# Bos taurus Acidic leucine-rich nuclear phosphoprotein 32 family member A (ANP32A)

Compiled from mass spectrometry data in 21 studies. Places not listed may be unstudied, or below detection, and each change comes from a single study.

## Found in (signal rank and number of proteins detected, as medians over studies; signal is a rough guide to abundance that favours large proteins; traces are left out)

* testis  no. 170 of 4400 (1 study)
* rumen wall  no. 78 of 560 (1 study)
* vitreous humor  no. 150 of 1200 (1 study)
* submandibular gland  no. 350 of 3100 (1 study)
* soft palate epithelial cells (Bos taurus with Foot-and-mouth disease virus)  no. 410 of 2400 (1 study)
* myoblasts  no. 640 of 4800 (1 study)
* corpus luteum  no. 380 of 1700 (1 study)
* cumulus cells  no. 450 of 2100 (1 study)
* endometrial epithelial cells  no. 440 of 1700 (1 study)
* rumen epithelium  no. 690 of 3000 (1 study)
* liver  no. 340 of 720 (1 study)
* granulosa cells  no. 850 of 4100 (1 study)
* arcuate nucleus  no. 1000 of 4300 (1 study)
* kidney  no. 1200 of 5200 (1 study)
* blastocyst  no. 950 of 2300 (1 study)
* peripheral blood lymphocytes  no. 960 of 1900 (1 study)
* milk somatic cells  no. 870 of 1500 (1 study)
* anterior pituitary  no. 1400 of 3800 (1 study)

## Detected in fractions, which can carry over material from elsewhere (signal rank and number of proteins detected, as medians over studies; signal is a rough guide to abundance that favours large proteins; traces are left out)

* rod outer segments, membranes  no. 250 of 2900 (1 study)
* fetal bovine serum, small extracellular vesicles  no. 210 of 800 (1 study)
* endometrium, decellularized extracellular matrix  no. 460 of 1900 (1 study)

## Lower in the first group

* mechanical injury vs uninjured — culture medium of knee articular cartilage explants from 1-2-week-old calves — 2.1x (n=3)
* pregnancy month >7 vs month 1-2 — corpus luteum of German Fleckvieh dairy cows — 2.1x (n=8)